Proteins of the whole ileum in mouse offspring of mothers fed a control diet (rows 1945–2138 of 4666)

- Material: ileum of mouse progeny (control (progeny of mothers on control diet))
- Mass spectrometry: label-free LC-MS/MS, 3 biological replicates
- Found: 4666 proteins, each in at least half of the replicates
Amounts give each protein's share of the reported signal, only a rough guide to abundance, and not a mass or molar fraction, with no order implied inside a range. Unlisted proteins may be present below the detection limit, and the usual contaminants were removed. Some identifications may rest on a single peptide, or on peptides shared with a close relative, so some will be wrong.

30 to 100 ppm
- ATP-binding cassette sub-family C member 3 (Abcc3) [B2RX12]
- Apoptotic chromatin condensation inducer in the nucleus (Acin1) [Q9JIX8]
- Beta-actin-like protein 2 (Actbl2) [Q8BFZ3]
- Acylglycerol kinase, mitochondrial (Agk) [Q9ESW4]
- S-adenosylhomocysteine hydrolase-like protein 1 (Ahcyl1) [Q80SW1]
- THO complex subunit 4 (Alyref) [O08583]
- Alpha-methylacyl-CoA racemase (Amacr) [O09174]
- AP-1 complex subunit sigma-1A (Ap1s1) [P61967]
- Rho GTPase-activating protein 17 (Arhgap17) [Q3UIA2]
- Rho GTPase-activating protein 18 (Arhgap18) [Q8K0Q5]
- Armadillo repeat-containing protein 10 (Armc10) [Q9D0L7]
- Arpin (Arpin) [Q9D0A3]
- Neutral ceramidase (Asah2) [Q9JHE3]
- Aspartyl/asparaginyl beta-hydroxylase (Asph) [Q8BSY0]
- Copper transport protein ATOX1 (Atox1) [O08997]
- ATPase inhibitor, mitochondrial (Atp5if1) [O35143]
- ATP synthase peripheral stalk subunit F6, mitochondrial (Atp5pf) [P97450]
- BAR/IMD domain-containing adapter protein 2-like 1 (Baiap2l1) [Q9DBJ3]
- Basal cell adhesion molecule (Bcam) [Q9R069]
- Soluble calcium-activated nucleotidase 1 (Cant1) [Q8VCF1]
- CD44 antigen (Cd44) [P15379]
- Cyclin-dependent kinase 5 (Cdk5) [P49615]
- Cell adhesion molecule CEACAM1 (Ceacam1) [P31809]
- CDGSH iron-sulfur domain-containing protein 3, mitochondrial (Cisd3) [B1AR13]
- Clathrin interactor 1 (Clint1) [Q99KN9]
- Collagen alpha-1(XIV) chain (Col14a1) [Q80X19]
- COP9 signalosome complex subunit 6 (Cops6) [O88545]
- Ubiquinone biosynthesis monooxygenase COQ6, mitochondrial (Coq6) [Q8R1S0]
- Carboxypeptidase Q (Cpq) [Q9WVJ3]
- Cysteine-rich protein 2 (Crip2) [Q9DCT8]
- Chondroitin sulfate proteoglycan 4 (Cspg4) [Q8VHY0]
- Cystatin-B (Cstb) [Q62426]
- Chymotrypsin-C (Ctrc) [Q3SYP2]
- Pro-cathepsin H (Ctsh) [P49935]
- Cullin-2 (Cul2) [Q9D4H8]
- Cullin-3 (Cul3) [Q9JLV5]
- Cytoglobin (Cygb) [Q9CX80]
- DAZ-associated protein 1 (Dazap1) [Q9JII5]
- Drebrin-like protein (Dbnl) [Q62418]
- Dynactin subunit 4 (Dctn4) [Q8CBY8]
- L-xylulose reductase (Dcxr) [Q91X52]
- N(G),N(G)-dimethylarginine dimethylaminohydrolase 1 (Ddah1) [Q9CWS0]
- Putative hydrolase DDAH2 (Ddah2) [Q99LD8]
- Dehydrogenase/reductase SDR family member 7 (Dhrs7) [Q9CXR1]
- Disks large homolog 1 (Dlg1) [Q811D0]
- Dystrophin (Dmd) [P11531]
- Dynein axonemal intermediate chain 7 (Dnai7) [Q6TDU8]
- Dynein light chain Tctex-type 1 (Dynlt1) [P51807]
- Ethylmalonyl-CoA decarboxylase (Echdc1) [Q9D9V3]
- Endonuclease domain-containing 1 protein (Endod1) [Q8C522]
- Epidermal growth factor receptor kinase substrate 8 (Eps8) [Q08509]
- L-fucose kinase (Fcsk) [Q7TMC8]
- Fibrinogen beta chain (Fgb) [Q8K0E8]
- Fibrinogen gamma chain (Fgg) [Q8VCM7]
- Peptidyl-prolyl cis-trans isomerase FKBP1A (Fkbp1a) [P26883]
- Lysosomal acid glucosylceramidase (Gba1) [P17439]
- ADP-ribosylation factor-binding protein GGA1 (Gga1) [Q8R0H9]
- Glutathione hydrolase 7 (Ggt7) [Q99JP7]
- Cytokine-like nuclear factor N-PAC (Glyr1) [Q922P9]
- GTP-binding protein 4 (Gtpbp4) [Q99ME9]
- Hepatoma-derived growth factor (Hdgf) [P51859]
- 3-hydroxyisobutyrate dehydrogenase, mitochondrial (Hibadh) [Q99L13]
- Hexokinase-2 (Hk2) [O08528]
- Porphobilinogen deaminase (Hmbs) [P22907]
- High mobility group protein B3 (Hmgb3) [O54879]
- Putative hydroxypyruvate isomerase (Hyi) [Q8R1F5]
- Importin-4 (Ipo4) [Q8VI75]
- Integrin alpha-2 (Itga2) [Q62469]
- Inosine triphosphate pyrophosphatase (Itpa) [Q9D892]
- Kelch repeat and BTB domain-containing protein 11 (Kbtbd11) [Q8BNW9]
- L-2-hydroxyglutarate dehydrogenase, mitochondrial (L2hgdh) [Q91YP0]
- Endoribonuclease LACTB2 (Lactb2) [Q99KR3]
- Laminin subunit beta-1 (Lamb1) [P02469]
- La-related protein 1 (Larp1) [Q6ZQ58]
- Phospholysine phosphohistidine inorganic pyrophosphate phosphatase (Lhpp) [Q9D7I5]
- Lysosomal acid lipase/cholesteryl ester hydrolase (Lipa) [Q9Z0M5]
- LLGL scribble cell polarity complex component 2 (Llgl2) [Q3TJ91]
- Dual specificity mitogen-activated protein kinase kinase 4 (Map2k4) [P47809]
- Methyltransferase-like 26 (Mettl26) [Q9DCS2]
- Alpha-1,3-mannosyl-glycoprotein 4-beta-N-acetylglucosaminyltransferase C (Mgat4c) [Q9D306]
- Monoglyceride lipase (Mgll) [O35678]
- Calcium uptake protein 2, mitochondrial (Micu2) [Q8CD10]
- Adenylyltransferase and sulfurtransferase MOCS3 (Mocs3) [A2BDX3]
- Putative helicase MOV-10 (Mov10) [P23249]
- Methylthioribose-1-phosphate isomerase (Mri1) [Q9CQT1]
- Large ribosomal subunit protein uL10m (Mrpl10) [Q3TBW2]
- Small ribosomal subunit protein mS22 (Mrps22) [Q9CXW2]
- Small ribosomal subunit protein mS34 (Mrps34) [Q9JIK9]
- Small ribosomal subunit protein mS35 (Mrps35) [Q8BJZ4]
- Cytochrome c oxidase subunit 3 (mt-Co3) [P00416]
- Mitochondrial carrier homolog 1 (Mtch1) [Q791T5]
- Murinoglobulin-1 (Mug1) [P28665]
- Unconventional myosin-Ig (Myo1g) [Q5SUA5]
- Myoferlin (Myof) [Q69ZN7]
- Glutamine-dependent NAD(+) synthetase (Nadsyn1) [Q711T7]
- NEDD8-activating enzyme E1 regulatory subunit (Nae1) [Q8VBW6]
- NADH dehydrogenase [ubiquinone] 1 alpha subcomplex subunit 3 (Ndufa3) [Q9CQ91]
- NADH dehydrogenase [ubiquinone] iron-sulfur protein 8, mitochondrial (Ndufs8) [Q8K3J1]
- NIF3-like protein 1 (Nif3l1) [Q9EQ80]
- Nuclear protein localization protein 4 homolog (Nploc4) [P60670]
- Neuroplastin (Nptn) [P97300]
- Protein numb homolog (Numb) [Q9QZS3]
- Nuclear pore membrane glycoprotein 210 (Nup210) [Q9QY81]
- Nuclear pore complex protein Nup85 (Nup85) [Q8R480]
- 5-oxoprolinase (Oplah) [Q8K010]
- tRNA N6-adenosine threonylcarbamoyltransferase (Osgep) [Q8BWU5]
- Serine/threonine-protein kinase PAK 1 (Pak1) [O88643]
- Peptidyl-glycine alpha-amidating monooxygenase (Pam) [P97467]
- Protein mono-ADP-ribosyltransferase PARP4 (Parp4) [E9PYK3]
- Protein-L-isoaspartate(D-aspartate) O-methyltransferase (Pcmt1) [P23506]
- Programmed cell death protein 6 (Pdcd6) [P12815]
- Peflin (Pef1) [Q8BFY6]
- Prefoldin subunit 2 (Pfdn2) [O70591]
- Plasminogen (Plg) [P20918]
- Protein PML (Pml) [Q60953]
- Phosphopantothenate--cysteine ligase (Ppcs) [Q8VDG5]
- Protein phosphatase methylesterase 1 (Ppme1) [Q8BVQ5]
- Serine/threonine-protein phosphatase 2A 65 kDa regulatory subunit A beta isoform (Ppp2r1b) [Q7TNP2]
- Serine/threonine-protein phosphatase 4 catalytic subunit (Ppp4c) [P97470]
- Lysosomal Pro-X carboxypeptidase (Prcp) [Q7TMR0]
- Peripherin (Prph) [P15331]
- Phosphoribosyl pyrophosphate synthase-associated protein 2 (Prpsap2) [Q8R574]
- Ras-related protein Rab-35 (Rab35) [Q6PHN9]
- Regenerating islet-derived protein 4 (Reg4) [Q9D8G5]
- Protein XRP2 (Rp2) [Q9EPK2]
- Replication protein A 70 kDa DNA-binding subunit (Rpa1) [Q8VEE4]
- Ribonucleoside-diphosphate reductase large subunit (Rrm1) [P07742]
- Secretory carrier-associated membrane protein 2 (Scamp2) [Q9ERN0]
- Selenocysteine lyase (Scly) [Q9JLI6]
- Translocation protein SEC62 (Sec62) [Q8BU14]
- SH3 domain-binding glutamic acid-rich-like protein 3 (Sh3bgrl3) [Q91VW3]
- Leucine-rich repeat protein SHOC-2 (Shoc2) [O88520]
- Long-chain fatty acid transport protein 2 (Slc27a2) [O35488]
- SWI/SNF-related matrix-associated actin-dependent regulator of chromatin subfamily A member 4 (Smarca4) [Q3TKT4]
- U2 small nuclear ribonucleoprotein B'' (Snrpb2) [Q9CQI7]
- Beta-2-syntrophin (Sntb2) [Q61235]
- Sorting nexin-12 (Snx12) [O70493]
- Signal peptidase complex subunit 1 (Spcs1) [Q9D958]
- SPRY domain-containing protein 4 (Spryd4) [Q91WK1]
- Suppressor of tumorigenicity 14 protein homolog (St14) [P56677]
- Cohesin subunit SA-2 (Stag2) [O35638]
- Serine/threonine-protein kinase 38 (Stk38) [Q91VJ4]
- Tyrosine-protein kinase SYK (Syk) [P48025]
- Antigen peptide transporter 2 (Tap2) [P36371]
- Teneurin-1 (Tenm1) [Q9WTS4]
- THUMP domain-containing protein 1 (Thumpd1) [Q99J36]
- Bax inhibitor 1 (Tmbim6) [Q9D2C7]
- Calcium load-activated calcium channel (Tmco1) [Q921L3]
- Trehalase (Treh) [Q9JLT2]
- CCA tRNA nucleotidyltransferase 1, mitochondrial (Trnt1) [Q8K1J6]
- Splicing factor U2AF 35 kDa subunit (U2af1) [Q9D883]
- U2 snRNP-associated SURP motif-containing protein (U2surp) [Q6NV83]
- Nucleolar transcription factor 1 (Ubtf) [P25976]
- Ubiquitin carboxyl-terminal hydrolase isozyme L3 (Uchl3) [Q9JKB1]
- Ubiquitin-fold modifier 1 (Ufm1) [P61961]
- Ubiquitin carboxyl-terminal hydrolase 39 (Usp39) [Q3TIX9]
- Ubiquitin carboxyl-terminal hydrolase 47 (Usp47) [Q8BY87]
- von Willebrand factor A domain-containing protein 8 (Vwa8) [Q8CC88]

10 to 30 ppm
- N-acyl-aromatic-L-amino acid amidohydrolase (carboxylate-forming) (Acy3) [Q91XE4]
- CD166 antigen (Alcam) [Q61490]
- Ankyrin-3 (Ank3) [G5E8K5]
- Anoctamin-10 (Ano10) [Q8BH79]
- Rho guanine nucleotide exchange factor 2 (Arhgef2) [Q60875]
- Beta-1,4-galactosyltransferase 1 (B4galt1) [P15535]
- Cytidine deaminase (Cda) [P56389]
- CDK5 regulatory subunit-associated protein 3 (Cdk5rap3) [Q99LM2]
- Charged multivesicular body protein 2a (Chmp2a) [Q9DB34]
- Cytochrome c oxidase subunit 6A1, mitochondrial (Cox6a1) [P43024]
- Cullin-4B (Cul4b) [A2A432]
- NADPH oxidase 2 (Cybb) [Q61093]
- Putative pre-mRNA-splicing factor ATP-dependent RNA helicase DHX32 (Dhx32) [Q8BZS9]
- DnaJ homolog subfamily C member 10 (Dnajc10) [Q9DC23]
- DnaJ homolog subfamily C member 8 (Dnajc8) [Q6NZB0]
- E3 ubiquitin-protein ligase DTX3L (Dtx3l) [Q3UIR3]
- Eukaryotic translation initiation factor 2A (Eif2a) [Q8BJW6]
- Endoplasmic reticulum membrane protein complex subunit 7 (Emc7) [Q9EP72]
- Epidermal growth factor receptor substrate 15 (Eps15) [P42567]
- Glycosaminoglycan xylosylkinase (Fam20b) [Q8VCS3]
- Vesicle transport protein GOT1B (Golt1b) [Q9CR60]
- Heat shock 70 kDa protein 12A (Hspa12a) [Q8K0U4]
- Intestinal-type alkaline phosphatase (Iap) [P24822]
- Integral membrane protein 2B (Itm2b) [O89051]
- Dyslexia-associated protein KIAA0319-like protein (Kiaa0319l) [Q8K135]
- Legumain (Lgmn) [O89017]
- Mitogen-activated protein kinase 14 (Mapk14) [P47811]
- N-acylethanolamine-hydrolyzing acid amidase (Naaa) [Q9D7V9]
- 2',5'-phosphodiesterase 12 (Pde12) [Q3TIU4]
- Phosphatidylinositol 4-kinase alpha (Pi4ka) [E9Q3L2]
- 5'-3' exonuclease PLD4 (Pld4) [Q8BG07]
- Protein kinase C alpha type (Prkca) [P20444]
- Prothymosin alpha (Ptma) [P26350]
- 6-pyruvoyl tetrahydrobiopterin synthase (Pts) [Q9R1Z7]
- Protein VAC14 homolog (Vac14) [Q80WQ2]
- Serine/threonine-protein kinase VRK1 (Vrk1) [Q80X41]